SSM4, ERAD-associated E3 ubiquitin-protein ligase DOA10 in Saccharomyces cerevisiae

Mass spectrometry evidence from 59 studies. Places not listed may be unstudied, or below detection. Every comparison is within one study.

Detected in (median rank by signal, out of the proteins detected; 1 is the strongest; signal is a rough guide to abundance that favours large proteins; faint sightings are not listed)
• meiotic cells — #1400 of 2600 (1 study)
• cultured cells — #1800 of 3700 (47 studies, middle half 1300 to 2200)

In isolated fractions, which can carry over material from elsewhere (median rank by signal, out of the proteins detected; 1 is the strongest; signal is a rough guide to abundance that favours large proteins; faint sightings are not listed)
• cultured cells, ER membranes, Elo3 immunoisolation — #57 of 2100 (1 study)
• cultured cells, nucleus — #110 of 3400 (1 study)
• cultured cells, ER membranes, Rtn1 immunoisolation — #140 of 1600 (1 study)
• cultured cells, 6,000 g pellet — #260 of 4000 (1 study)
• cultured cells, vacuolar membrane — #270 of 2600 (1 study)
• cultured cells, 3,000 g pellet — #380 of 3900 (1 study)
• cultured cells, 1,000 g pellet — #400 of 3900 (1 study)
• cultured cells, 12,000 g pellet — #420 of 3600 (1 study)
• cultured cells, carbonate-washed membranes — #460 of 2900 (1 study)
• cultured cells, mitochondria — #630 of 2900 (2 studies, 440 to 830)
• cultured cells, insoluble fraction — #670 of 3200 (2 studies, 550 to 790)
• cultured cells, ribosomes — #550 of 1900 (1 study)
• cultured cells, crude membranes — #1000 of 3500 (1 study)

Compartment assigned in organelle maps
• endoplasmic reticulum — yeast cells

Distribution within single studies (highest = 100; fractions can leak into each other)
• fractions of cultured cells: ER membranes, Rtn1 immunoisolation 100, carbonate-washed membranes 18, crude membranes 8, whole 4
• fractions of cultured cells: 6,000 g pellet 100, 3,000 g pellet 84, 1,000 g pellet 74, 12,000 g pellet 46, down to 78,000 g pellet 1

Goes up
• nitrogen limitation (C/N 30) vs carbon limitation, in Saccharomyces cerevisiae chemostat cultures at dilution rate 0.2 per hour: 1.3× (n=2)
• nitrogen limitation (C/N 50) vs carbon limitation, in Saccharomyces cerevisiae chemostat cultures at dilution rate 0.2 per hour: 1.5× (n=2)

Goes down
• NatB catalytic subunit (naa20) knockout vs wild type, both in synthetic complete medium at 30 °C, in BY4741 yeast cells: 2.1× (n=4)

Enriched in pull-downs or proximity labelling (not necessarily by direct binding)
• ALFA-tagged Lcb1 pull-down vs untagged control pull-down, in anti-ALFA pull-downs from Saccharomyces cerevisiae cells: 6.7× (n=3)
• ALFA-tagged Lcb1 lacking transmembrane helix 1 pull-down vs untagged control pull-down, in anti-ALFA pull-downs from Saccharomyces cerevisiae cells: 2.6× (n=3)

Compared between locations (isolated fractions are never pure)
• Elo3-isolated ER membranes vs whole cell lysate, in Saccharomyces cerevisiae cells expressing Elo3 bait grown in SCD complete medium: 21× higher (n=3)
• Rtn1-isolated ER membranes vs whole cell lysate, in Saccharomyces cerevisiae cells expressing Rtn1 bait grown in SCD complete medium: 17× higher (n=3)